== Plasmodium falciparum PF3D7_1434000 (CCR4-associated factor 16, putative) [Q8ILC3] ==

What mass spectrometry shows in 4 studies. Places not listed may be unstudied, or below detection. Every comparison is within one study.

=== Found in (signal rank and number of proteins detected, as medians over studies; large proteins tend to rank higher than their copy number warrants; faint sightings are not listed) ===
- gametocytes | #1000 of 4300 (1 study)
- asexual blood stage (Plasmodium falciparum with Homo sapiens) | #1400 of 5900 (1 study)
- stage V gametocytes | #1000 of 2300 (1 study)
- cultured cells | #1400 of 3800 (2 studies, 1000 to 1800)